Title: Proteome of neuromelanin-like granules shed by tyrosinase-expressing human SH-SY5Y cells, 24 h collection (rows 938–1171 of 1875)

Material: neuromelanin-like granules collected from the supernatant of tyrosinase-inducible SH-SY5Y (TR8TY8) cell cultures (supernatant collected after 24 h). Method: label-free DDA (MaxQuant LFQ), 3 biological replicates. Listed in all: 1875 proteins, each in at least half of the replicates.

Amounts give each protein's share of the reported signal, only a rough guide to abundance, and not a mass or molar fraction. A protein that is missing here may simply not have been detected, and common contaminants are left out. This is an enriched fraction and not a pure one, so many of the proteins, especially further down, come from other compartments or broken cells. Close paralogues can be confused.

Rank	Symbol	Accession	Protein	Amount (ppm)	Detected in	Usual location
938	BRI3BP	Q8WY22	BRI3-binding protein	120	3/3	mitochondrion
939	UBE2M	P61081	NEDD8-conjugating enzyme Ubc12	120	3/3	
940	CRMP1	Q14194	Dihydropyrimidinase-related protein 1	120	3/3	cytoplasm and cytoskeleton
941	PSMA1	P25786	Proteasome subunit alpha type-1	120	3/3	cytoplasm and nucleus
942	P3H1	Q32P28	Prolyl 3-hydroxylase 1	120	3/3	endoplasmic reticulum and secreted
943	EXOSC7	Q15024	Exosome complex component RRP42	120	3/3	nucleus and nucleolus
944	CARHSP1	Q9Y2V2	Calcium-regulated heat-stable protein 1	120	3/3	cytoplasm and p-body
945	NHP2	Q9NX24	H/ACA ribonucleoprotein complex subunit 2	120	3/3	nucleus and nucleolus
946	RAB18	Q9NP72	Ras-related protein Rab-18	120	3/3	endoplasmic reticulum and Golgi
947	THBS1	P07996	Thrombospondin-1	120	3/3	secreted and cell surface
948	MYEF2	Q9P2K5	Myelin expression factor 2	120	3/3	nucleus
949	JAGN1	Q8N5M9	Protein jagunal homolog 1	120	2/3	endoplasmic reticulum
950	ATP13A1	Q9HD20	Endoplasmic reticulum transmembrane helix translocase	120	3/3	endoplasmic reticulum
951	EXTL2	Q9UBQ6	Exostosin-like 2	120	3/3	endoplasmic reticulum and secreted
952	SIGMAR1	Q99720	Sigma non-opioid intracellular receptor 1	120	2/3	nucleus and cytoplasmic vesicle
953	LARS1	Q9P2J5	Leucine--tRNA ligase, cytoplasmic	120	3/3	cytoplasm
954	SLIRP	Q9GZT3	SRA stem-loop-interacting RNA-binding protein, mitochondrial	120	3/3	mitochondrion and nucleus
955	NDUFB4	O95168	NADH dehydrogenase [ubiquinone] 1 beta subcomplex subunit 4	120	3/3	mitochondrion
956	ADAR	P55265	Double-stranded RNA-specific adenosine deaminase	120	3/3	cytoplasm and nucleus
957	FAM98B	Q52LJ0	Protein FAM98B	120	3/3	nucleus and cytoplasm
958	CDC37	Q16543	Hsp90 co-chaperone Cdc37	120	3/3	cytoplasm
959	PCYOX1L	Q8NBM8	Prenylcysteine oxidase 1-like	120	3/3	secreted
960	SPCS1	Q9Y6A9	Signal peptidase complex subunit 1	120	2/3	endoplasmic reticulum
961	NEFM	P07197	Neurofilament medium polypeptide	120	3/3	cytoplasm and cytoskeleton
962	GNAO1	P09471	Guanine nucleotide-binding protein G(o) subunit alpha	120	3/3	cell membrane and membrane
963	SAP18	O00422	Histone deacetylase complex subunit SAP18	120	3/3	nucleus and cytoplasm
964	MTHFD1	P11586	C-1-tetrahydrofolate synthase, cytoplasmic	120	3/3	cytoplasm
965	ALG5	Q9Y673	Dolichyl-phosphate beta-glucosyltransferase	120	3/3	endoplasmic reticulum
966	EPRS1	P07814	Bifunctional glutamate/proline--tRNA ligase	120	3/3	cytoplasm and cytosol
967	COPS8	Q99627	COP9 signalosome complex subunit 8	120	3/3	cytoplasm and nucleus
968	APOO	Q9BUR5	MICOS complex subunit MIC26	120	2/3	mitochondrion and secreted
969	ATP6V1H	Q9UI12	V-type proton ATPase subunit H	120	3/3	cytoplasmic vesicle and clathrin-coated vesicle membrane
970	SPTLC2	O15270	Serine palmitoyltransferase 2	120	3/3	endoplasmic reticulum
971	TMEM70	Q9BUB7	Transmembrane protein 70, mitochondrial	120	3/3	mitochondrion
972	ACOT7	O00154	Cytosolic acyl coenzyme A thioester hydrolase	120	3/3	cytoplasm and cytosol
973	XXYLT1	Q8NBI6	Xyloside xylosyltransferase 1	120	3/3	endoplasmic reticulum
974	SORD	Q00796	Sorbitol dehydrogenase	120	3/3	mitochondrion and cell projection
975	DNAJC3	Q13217	DnaJ homolog subfamily C member 3	120	3/3	endoplasmic reticulum
976	CNRIP1	Q96F85	CB1 cannabinoid receptor-interacting protein 1	120	3/3	
977	CSNK2A2	P19784	Casein kinase II subunit alpha'	120	3/3	nucleus and cytoplasm
978	SF3B2	Q13435	Splicing factor 3B subunit 2	120	3/3	nucleus
979	DNAJC10	Q8IXB1	DnaJ homolog subfamily C member 10	120	3/3	endoplasmic reticulum
980	PRKAG1	P54619	5'-AMP-activated protein kinase subunit gamma-1	120	3/3	
981	KCTD12	Q96CX2	BTB/POZ domain-containing protein KCTD12	120	3/3	presynaptic cell membrane and postsynaptic cell membrane
982	ABCB6	Q9NP58	ATP-binding cassette sub-family B member 6	120	3/3	cell membrane and mitochondrion
983	HADH	Q16836	Hydroxyacyl-coenzyme A dehydrogenase, mitochondrial	120	3/3	mitochondrion
984	PRPF31	Q8WWY3	U4/U6 small nuclear ribonucleoprotein Prp31	120	3/3	nucleus and cajal body
985	OGDH	Q02218	2-oxoglutarate dehydrogenase complex component E1	120	3/3	mitochondrion and nucleus
986	CNTFR	P26992	Ciliary neurotrophic factor receptor subunit alpha	120	3/3	cell membrane
987	ECSIT	Q9BQ95	Evolutionarily conserved signaling intermediate in Toll pathway, mitochondrial	120	3/3	cytoplasm and nucleus
988	MCCC2	Q9HCC0	Methylcrotonoyl-CoA carboxylase beta chain, mitochondrial	120	3/3	mitochondrion
989	PREB	Q9HCU5	Guanine nucleotide-exchange factor SEC12	120	3/3	endoplasmic reticulum and nucleus
990	RBM39	Q14498	RNA-binding protein 39	120	3/3	nucleus
991	UTP18	Q9Y5J1	U3 small nucleolar RNA-associated protein 18 homolog	120	3/3	nucleus and nucleolus
992	BCCIP	Q9P287	BRCA2 and CDKN1A-interacting protein	110	3/3	nucleus and cytoplasm
993	PAFAH1B3	Q15102	Platelet-activating factor acetylhydrolase IB subunit alpha1	110	3/3	cytoplasm
994	GSR	P00390	Glutathione reductase, mitochondrial	110	3/3	mitochondrion and cytoplasm
995	MRPL21	Q7Z2W9	Large ribosomal subunit protein bL21m	110	3/3	mitochondrion
996	NEFL	P07196	Neurofilament light polypeptide	110	3/3	cell projection and axon
997	H6PD	O95479	GDH/6PGL endoplasmic bifunctional protein	110	3/3	endoplasmic reticulum
998	PITPNB	P48739	Phosphatidylinositol transfer protein beta isoform	110	3/3	Golgi and endoplasmic reticulum
999	ARCN1	P48444	Coatomer subunit delta	110	3/3	cytoplasm and Golgi
1000	ACLY	P53396	ATP-citrate synthase	110	3/3	cytoplasm and cytosol
1001	SRI	P30626	Sorcin	110	3/3	cytoplasm and sarcoplasmic reticulum membrane
1002	CLPP	Q16740	ATP-dependent Clp protease proteolytic subunit, mitochondrial	110	3/3	mitochondrion
1003	PSMD12	O00232	26S proteasome non-ATPase regulatory subunit 12	110	3/3	
1004	PFDN5	Q99471	Prefoldin subunit 5	110	3/3	nucleus and cytoplasm
1005	NUP155	O75694	Nuclear pore complex protein Nup155	110	3/3	nucleus and nuclear pore complex
1006	DBT	P11182	Lipoamide acyltransferase component of branched-chain alpha-keto acid dehydrogenase complex, mitochondrial	110	3/3	mitochondrion
1007	FKBP7	Q9Y680	Peptidyl-prolyl cis-trans isomerase FKBP7	110	3/3	endoplasmic reticulum
1008	PSMA3	P25788	Proteasome subunit alpha type-3	110	3/3	cytoplasm and nucleus
1009	COLEC11	Q9BWP8	Collectin-11	110	2/3	secreted
1010	ATP5PF	P18859	ATP synthase peripheral stalk subunit F6, mitochondrial	110	3/3	mitochondrion
1011	RRM2	P31350	Ribonucleoside-diphosphate reductase subunit M2	110	3/3	cytoplasm and nucleus
1012	TPM4/TPM2	P67936	Tropomyosin alpha-4 chain	110	3/3	cytoplasm and cytoskeleton
1013	DCHS1	Q96JQ0	Protocadherin-16	110	3/3	cell membrane
1014	OTUB1	Q96FW1	Ubiquitin thioesterase OTUB1	110	3/3	cytoplasm
1015	GPAA1	O43292	GPI-anchor transamidase component GPAA1	110	3/3	endoplasmic reticulum
1016	SMU1	Q2TAY7	WD40 repeat-containing protein SMU1	110	3/3	cytoplasm and nucleus
1017	PWP2	Q15269	Periodic tryptophan protein 2 homolog	110	3/3	nucleus and nucleolus
1018	UBTF	P17480	Nucleolar transcription factor 1	110	3/3	nucleus and nucleolus
1019	ST13/ST13P5/ST13P4	P50502	Hsc70-interacting protein	110	3/3	cytoplasm
1020	PSMB5	P28074	Proteasome subunit beta type-5	110	3/3	cytoplasm and nucleus
1021	PSPC1	Q8WXF1	Paraspeckle component 1	110	3/3	nucleus and nucleolus
1022	FDPS	P14324	Farnesyl pyrophosphate synthase	110	3/3	cytoplasm
1023	VPS29	Q9UBQ0	Vacuolar protein sorting-associated protein 29	110	3/3	cytoplasm and membrane
1024	DDX27	Q96GQ7	Probable ATP-dependent RNA helicase DDX27	110	3/3	nucleus and nucleolus
1025	SURF1	Q15526	Surfeit locus protein 1	110	3/3	mitochondrion
1026	KPNA3	O00505	Importin subunit alpha-4	110	3/3	cytoplasm and nucleus
1027	PRPF40A	O75400	Pre-mRNA-processing factor 40 homolog A	110	3/3	nucleus
1028	SLC25A12	O75746	Electrogenic aspartate/glutamate antiporter SLC25A12, mitochondrial	110	3/3	mitochondrion
1029	GPD2	P43304	Glycerol-3-phosphate dehydrogenase, mitochondrial	110	3/3	mitochondrion
1030	PPM1G	O15355	Protein phosphatase 1G	110	3/3	cytoplasm and membrane
1031	RPF2	Q9H7B2	Ribosome production factor 2 homolog	110	3/3	nucleus and nucleolus
1032	SCAMP2	O15127	Secretory carrier-associated membrane protein 2	110	3/3	Golgi and recycling endosome membrane
1033	CDC27	P30260	Cell division cycle protein 27 homolog	110	3/3	nucleus and cytoplasm
1034	TBL3	Q12788	Transducin beta-like protein 3	110	3/3	nucleus and nucleolus
1035	CPSF1	Q10570	Cleavage and polyadenylation specificity factor subunit 1	110	3/3	nucleus and nucleoplasm
1036	KDM1A	O60341	Lysine-specific histone demethylase 1A	110	3/3	nucleus and chromosome
1037	UBAC2	Q8NBM4	Ubiquitin-associated domain-containing protein 2	110	3/3	endoplasmic reticulum
1038	EIF3G	O75821	Eukaryotic translation initiation factor 3 subunit G	110	3/3	cytoplasm and nucleus
1039	NDUFA6	P56556	NADH dehydrogenase [ubiquinone] 1 alpha subcomplex subunit 6	110	3/3	mitochondrion
1040	DNAJB1	P25685	DnaJ homolog subfamily B member 1	110	3/3	cytoplasm and nucleus
1041	OLA1	Q9NTK5	Obg-like ATPase 1	110	3/3	cytoplasm and nucleus
1042	HEATR1	Q9H583	HEAT repeat-containing protein 1	110	3/3	nucleus and nucleolus
1043	NOC2L	Q9Y3T9	Nucleolar complex protein 2 homolog	110	3/3	nucleus and nucleoplasm
1044	PEBP1	P30086	Phosphatidylethanolamine-binding protein 1	110	3/3	cytoplasm
1045	NDUFAF1	Q9Y375	Complex I intermediate-associated protein 30, mitochondrial	110	3/3	mitochondrion
1046	PPT1	P50897	Palmitoyl-protein thioesterase 1	110	3/3	lysosome and secreted
1047	ATL3	Q6DD88	Atlastin-3	110	3/3	endoplasmic reticulum
1048	CPNE1	Q99829	Copine-1	110	3/3	nucleus and cytoplasm
1049	NDUFA12	Q9UI09	NADH dehydrogenase [ubiquinone] 1 alpha subcomplex subunit 12	100	3/3	mitochondrion
1050	NCBP1	Q09161	Nuclear cap-binding protein subunit 1	100	3/3	nucleus and cytoplasm
1051	ANO6	Q4KMQ2	Anoctamin-6	100	3/3	cell membrane
1052	MRPS22	P82650	Small ribosomal subunit protein mS22	100	3/3	mitochondrion
1053	NUP37	Q8NFH4	Nucleoporin Nup37	100	3/3	chromosome and centromere
1054	MSH2	P43246	DNA mismatch repair protein Msh2	100	3/3	nucleus and chromosome
1055	COA1	Q9GZY4	Cytochrome c oxidase assembly factor 1 homolog	100	3/3	mitochondrion
1056	MRE11	P49959	Double-strand break repair protein MRE11	100	3/3	nucleus and chromosome
1057	TIMM44	O43615	Mitochondrial import inner membrane translocase subunit TIM44	100	3/3	mitochondrion
1058	GSTK1	Q9Y2Q3	Glutathione S-transferase kappa 1	100	3/3	peroxisome
1059	SART1	O43290	U4/U6.U5 tri-snRNP-associated protein 1	100	3/3	nucleus
1060	GOSR2	O14653	Golgi SNAP receptor complex member 2	100	3/3	Golgi and endoplasmic reticulum
1061	BCS1L	Q9Y276	Mitochondrial chaperone BCS1	100	3/3	mitochondrion
1062	CYP51A1	Q16850	Lanosterol 14-alpha demethylase	100	3/3	endoplasmic reticulum and microsome membrane
1063	SLC30A9	Q6PML9	Proton-coupled zinc antiporter SLC30A9, mitochondrial	100	3/3	mitochondrion and nucleus
1064	CYP20A1	Q6UW02	Cytochrome P450 20A1	100	3/3	membrane
1065	NDUFA5	Q16718	NADH dehydrogenase [ubiquinone] 1 alpha subcomplex subunit 5	100	3/3	mitochondrion
1066	MPC2	O95563	Mitochondrial pyruvate carrier 2	100	3/3	mitochondrion
1067	MAGT1	Q9H0U3	Dolichyl-diphosphooligosaccharide--protein glycosyltransferase subunit MAGT1	100	2/3	cell membrane and endoplasmic reticulum
1068	ATP6V1C1	P21283	V-type proton ATPase subunit C 1	100	3/3	cytoplasmic vesicle and secretory vesicle
1069	YKT6	O15498	Synaptobrevin homolog YKT6	100	3/3	cytoplasm and cytosol
1070	NUP205	Q92621	Nuclear pore complex protein Nup205	100	3/3	nucleus and nuclear pore complex
1071	AKR1B1	P15121	Aldo-keto reductase family 1 member B1	100	3/3	cytoplasm
1072	RRP1	P56182	Ribosomal RNA processing protein 1 homolog A	100	3/3	nucleus and nucleolus
1073	PFKM	P08237	ATP-dependent 6-phosphofructokinase, muscle type	100	3/3	cytoplasm
1074	PEX14	O75381	Peroxisomal membrane protein PEX14	100	3/3	peroxisome
1075	MRPL40	Q9NQ50	Large ribosomal subunit protein mL40	100	3/3	mitochondrion
1076	SARS1	P49591	Serine--tRNA ligase, cytoplasmic	100	3/3	cytoplasm and nucleus
1077	CDC5L	Q99459	Cell division cycle 5-like protein	100	3/3	nucleus and cytoplasm
1078	DYNLT1	P63172	Dynein light chain Tctex-type 1	100	3/3	Golgi and cytoplasm
1079	XRN2	Q9H0D6	5'-3' exoribonuclease 2	100	3/3	nucleus and nucleolus
1080	POGLUT2	Q6UW63	Protein O-glucosyltransferase 2	100	3/3	endoplasmic reticulum
1081	ETFA	P13804	Electron transfer flavoprotein subunit alpha, mitochondrial	100	3/3	mitochondrion
1082	VPS25	Q9BRG1	Vacuolar protein-sorting-associated protein 25	100	3/3	cytoplasm and endosome membrane
1083	SLC33A1	O00400	Acetyl-coenzyme A transporter 1	100	3/3	endoplasmic reticulum
1084	BET1	O15155	BET1 homolog	100	3/3	endoplasmic reticulum and Golgi
1085	DHODH	Q02127	Dihydroorotate dehydrogenase (quinone), mitochondrial	100	3/3	mitochondrion
1086	WDR36	Q8NI36	WD repeat-containing protein 36	100	3/3	nucleus and nucleolus
1087	DECR1	Q16698	2,4-dienoyl-CoA reductase [(3E)-enoyl-CoA-producing], mitochondrial	100	3/3	mitochondrion
1088	RAB5B	P61020	Ras-related protein Rab-5B	100	3/3	cell membrane and early endosome membrane
1089	MPZL1	O95297	Myelin protein zero-like protein 1	100	3/3	membrane
1090	COQ9	O75208	Ubiquinone biosynthesis protein COQ9, mitochondrial	100	2/3	mitochondrion
1091	ITGAV	P06756	Integrin alpha-V	99	3/3	cell membrane and cell junction
1092	PCCA	P05165	Propionyl-CoA carboxylase alpha chain, mitochondrial	99	3/3	mitochondrion
1093	NOC3L	Q8WTT2	Nucleolar complex protein 3 homolog	99	3/3	nucleus and nucleolus
1094	CBR1	P16152	Carbonyl reductase [NADPH] 1	99	3/3	cytoplasm
1095	XPO1	O14980	Exportin-1	99	3/3	cytoplasm and nucleus
1096	DNM2	P50570	Dynamin-2	99	3/3	cytoplasm and cytoskeleton
1097	DNAJA3	Q96EY1	DnaJ homolog subfamily A member 3, mitochondrial	98	3/3	mitochondrion and cytoplasm
1098	DYNC1LI2	O43237	Cytoplasmic dynein 1 light intermediate chain 2	98	3/3	cytoplasm and cytoskeleton
1099	WDR3	Q9UNX4	WD repeat-containing protein 3	98	3/3	nucleus and nucleolus
1100	NUP107	P57740	Nuclear pore complex protein Nup107	98	3/3	nucleus and nuclear pore complex
1101	MT-ND1	P03886	NADH-ubiquinone oxidoreductase chain 1	98	3/3	mitochondrion
1102	SDF4	Q9BRK5	45 kDa calcium-binding protein	97	3/3	Golgi and cytoplasm
1103	DNAJC5	Q9H3Z4	DnaJ homolog subfamily C member 5	97	3/3	cytoplasm and cytosol
1104	COL4A2	P08572	Collagen alpha-2(IV) chain	97	3/3	secreted and extracellular space
1105	ERLEC1	Q96DZ1	Endoplasmic reticulum lectin 1	96	2/3	endoplasmic reticulum
1106	LAMC1	P11047	Laminin subunit gamma-1	96	3/3	secreted and extracellular space
1107	ANP32B	Q92688	Acidic leucine-rich nuclear phosphoprotein 32 family member B	96	3/3	nucleus and cytoplasm
1108	SMC2	O95347	Structural maintenance of chromosomes protein 2	96	3/3	nucleus and cytoplasm
1109	ABRAXAS2	Q15018	BRISC complex subunit Abraxas 2	96	3/3	cytoplasm and nucleus
1110	IPO5	O00410	Importin-5	96	3/3	cytoplasm and nucleus
1111	NDUFS7	O75251	NADH dehydrogenase [ubiquinone] iron-sulfur protein 7, mitochondrial	96	3/3	mitochondrion
1112	PNPT1	Q8TCS8	Polyribonucleotide nucleotidyltransferase 1, mitochondrial	95	3/3	cytoplasm and mitochondrion
1113	IPO7	O95373	Importin-7	95	3/3	cytoplasm and nucleus
1114	DAP3	P51398	Small ribosomal subunit protein mS29	95	3/3	mitochondrion
1115	BPNT2	Q9NX62	Golgi-resident adenosine 3',5'-bisphosphate 3'-phosphatase	95	3/3	Golgi
1116	ATP1A3	P13637	Sodium/potassium-transporting ATPase subunit alpha-3	95	3/3	cell membrane
1117	ALDH3A2	P51648	Aldehyde dehydrogenase family 3 member A2	95	3/3	microsome membrane and endoplasmic reticulum
1118	MRPL18	Q9H0U6	Large ribosomal subunit protein uL18m	95	2/3	mitochondrion
1119	APRT	P07741	Adenine phosphoribosyltransferase	94	3/3	cytoplasm
1120	FIP1L1	Q6UN15	Pre-mRNA 3'-end-processing factor FIP1	94	3/3	nucleus
1121	PSAP	P07602	Prosaposin	94	3/3	lysosome and secreted
1122	WDR43	Q15061	WD repeat-containing protein 43	94	3/3	nucleus and nucleolus
1123	TMED1	Q13445	Transmembrane emp24 domain-containing protein 1	94	3/3	cell membrane and endoplasmic reticulum
1124	VGF	O15240	Neurosecretory protein VGF	94	3/3	secreted and cytoplasmic vesicle
1125	GALNT7	Q86SF2	N-acetylgalactosaminyltransferase 7	94	3/3	Golgi
1126	LAMTOR2	Q9Y2Q5	Ragulator complex protein LAMTOR2	94	3/3	late endosome membrane and lysosome
1127	PRKACB/PRKACA	P22694	cAMP-dependent protein kinase catalytic subunit beta	94	3/3	cytoplasm and cell membrane
1128	UBAP2L	Q14157	Ubiquitin-associated protein 2-like	94	3/3	nucleus and chromosome
1129	NDUFV2	P19404	NADH dehydrogenase [ubiquinone] flavoprotein 2, mitochondrial	93	3/3	mitochondrion
1130	SUN2	Q9UH99	SUN domain-containing protein 2	93	3/3	nucleus and endosome membrane
1131	ABCF1	Q8NE71	ATP-binding cassette sub-family F member 1	93	3/3	cytoplasm and nucleus
1132	MTA1	Q13330	Metastasis-associated protein MTA1	93	3/3	nucleus and cytoplasm
1133	BLVRB	P30043	Flavin reductase (NADPH)	92	3/3	cytoplasm
1134	HPCAL1	P37235	Hippocalcin-like protein 1	92	3/3	membrane
1135	MIF	P14174	Macrophage migration inhibitory factor	92	2/3	secreted and cytoplasm
1136	G6PD	P11413	Glucose-6-phosphate 1-dehydrogenase	92	3/3	cytoplasm and cytosol
1137	PSEN1	P49768	Presenilin-1	92	3/3	endoplasmic reticulum and Golgi
1138	UBE2N/UBE2NL	P61088	Ubiquitin-conjugating enzyme E2 N	92	3/3	nucleus and cytoplasm
1139	MAD2L1	Q13257	Mitotic spindle assembly checkpoint protein MAD2A	92	3/3	nucleus and chromosome
1140	HCFC1	P51610	Host cell factor 1	91	3/3	cytoplasm and nucleus
1141	CLTA	P09496	Clathrin light chain A	91	2/3	cytoplasmic vesicle membrane and membrane
1142	SNRNP70	P08621	U1 small nuclear ribonucleoprotein 70 kDa	91	3/3	nucleus and nucleoplasm
1143	UTP15	Q8TED0	U3 small nucleolar RNA-associated protein 15 homolog	91	3/3	nucleus and nucleolus
1144	ZC3H18	Q86VM9	Zinc finger CCCH domain-containing protein 18	91	3/3	nucleus
1145	RAP2C	Q9Y3L5	Ras-related protein Rap-2c	91	3/3	cytoplasm and recycling endosome membrane
1146	ALDH9A1	P49189	4-trimethylaminobutyraldehyde dehydrogenase	90	3/3	cytoplasm and cytosol
1147	AP3B1	O00203	AP-3 complex subunit beta-1	90	3/3	cytoplasmic vesicle and clathrin-coated vesicle membrane
1148	CYBC1	Q9BQA9	Cytochrome b-245 chaperone 1	90	3/3	endoplasmic reticulum
1149	NUP133	Q8WUM0	Nuclear pore complex protein Nup133	90	3/3	nucleus and nuclear pore complex
1150	FAM3C	Q92520	Protein FAM3C	90	3/3	secreted and cytoplasmic vesicle
1151	HMOX2	P30519	Heme oxygenase 2	90	3/3	microsome membrane and endoplasmic reticulum
1152	CRTAP	O75718	Cartilage-associated protein	89	3/3	secreted and extracellular space
1153	RBM4	Q9BWF3	RNA-binding protein 4	89	3/3	nucleus and nucleolus
1154	ACTN1	P12814	Alpha-actinin-1	89	3/3	cytoplasm and cytoskeleton
1155	CPSF7	Q8N684	Cleavage and polyadenylation specificity factor subunit 7	89	3/3	nucleus and cytoplasm
1156	SOAT1	P35610	Sterol O-acyltransferase 1	89	3/3	endoplasmic reticulum
1157	LYN	P07948	Tyrosine-protein kinase Lyn	89	3/3	cell membrane and nucleus
1158	SLC25A20	O43772	Mitochondrial carnitine/acylcarnitine carrier protein	89	3/3	mitochondrion
1159	PDS5B	Q9NTI5	Sister chromatid cohesion protein PDS5 homolog B	89	3/3	nucleus
1160	ACBD3	Q9H3P7	Golgi resident protein GCP60	89	3/3	Golgi and mitochondrion
1161	ADH5	P11766	Alcohol dehydrogenase class-3	89	2/3	cytoplasm
1162	B3GAT3	O94766	Galactosylgalactosylxylosylprotein 3-beta-glucuronosyltransferase 3	89	2/3	Golgi
1163	COX15	Q7KZN9	Heme A synthase COX15	89	3/3	mitochondrion
1164	ZNF512	Q96ME7	Zinc finger protein 512	89	3/3	nucleus
1165	GART	P22102	Trifunctional purine biosynthetic protein adenosine-3	88	3/3	
1166	POLR2C	P19387	DNA-directed RNA polymerase II subunit RPB3	88	3/3	nucleus
1167	AP1B1	Q10567	AP-1 complex subunit beta-1	88	3/3	Golgi and cytoplasmic vesicle
1168	CSE1L	P55060	Exportin-2	88	3/3	cytoplasm and nucleus
1169	PLD3	Q8IV08	5'-3' exonuclease PLD3	88	3/3	endoplasmic reticulum and lysosome
1170	LRRC47	Q8N1G4	Leucine-rich repeat-containing protein 47	88	3/3	
1171	SRP9	P49458	Signal recognition particle 9 kDa protein	87	2/3	cytoplasm